# lhy cca1 double mutant versus wild-type Arabidopsis thaliana rosettes under 90 min twilight

LHY and CCA1 are redundant morning-phased transcription factors of the Arabidopsis circadian clock. Wild-type Col-0 and lhy cca1 plants were grown under 12 h light/12 h dark cycles with light intensity ramped over 90 min at dawn and dusk. Rosettes were harvested at ZT23, one hour before dawn.

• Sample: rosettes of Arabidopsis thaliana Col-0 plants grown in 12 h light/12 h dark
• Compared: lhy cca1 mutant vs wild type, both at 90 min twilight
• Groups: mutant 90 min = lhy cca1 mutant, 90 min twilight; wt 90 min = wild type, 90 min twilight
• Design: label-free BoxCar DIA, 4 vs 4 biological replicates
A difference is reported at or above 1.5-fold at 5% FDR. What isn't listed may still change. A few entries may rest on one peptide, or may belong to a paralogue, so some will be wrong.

Of 5509 proteins tested, 6 were higher and 13 lower in “mutant 90 min” than in “wt 90 min”.

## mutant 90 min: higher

| gene | name | fold |
| --- | --- | --- |
| TL20.3 | Thylakoid lumenal protein TL20.3, chloroplastic | 2.2x |
| LHCB4.3 | Chlorophyll a-b binding protein CP29.3, chloroplastic | 1.9x |
| UGE1 | Bifunctional UDP-glucose 4-epimerase and UDP-xylose 4-epimerase 1 | 1.9x |
| PES1 | Phytyl ester synthase 1, chloroplastic | 1.7x |
| JMJ30 | Lysine-specific demethylase JMJ30 | 1.7x |
| PDX2 | Probable pyridoxal 5'-phosphate synthase subunit PDX2 | 1.5x |

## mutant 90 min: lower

| gene | protein name | fold |
| --- | --- | --- |
| APY5 | Probable apyrase 5 | 13x |
| At2g38870 | Serine protease inhibitor%2C potato inhibitor I-type family protein | 3.2x |
| RPS2D | Small ribosomal subunit protein uS5w | 3.1x |
| JAL22 | Jacalin-related lectin 22 | 2.5x |
| ERD15 | Protein EARLY RESPONSIVE TO DEHYDRATION 15 | 2.2x |
| AT5G26280 | TRAF-like family protein | 2.1x |
| NAI2 | TSA1-like protein | 2.1x |
| ACBP6 | Acyl-CoA-binding domain-containing protein 6 | 2.1x |
| At1g58270 | TRAF-like family protein | 1.9x |
| At3g16670 | Pollen Ole e 1 allergen and extensin family protein | 1.8x |
| JAL34 | Jacalin-related lectin 34 | 1.8x |
| PER42 | Peroxidase 42 | 1.7x |
| PBP1 | PYK10-binding protein 1 | 1.6x |

The apyrase APY5 is the most strongly reduced protein in the mutant, and JMJ30 and TL20.3 are higher. Several ER-body-related proteins (NAI2, PBP1, JAL22, JAL34) are lower in the mutant. Part of this difference arises because wild-type plants change with long twilight and the mutant does not, rather than from a fixed genotype effect.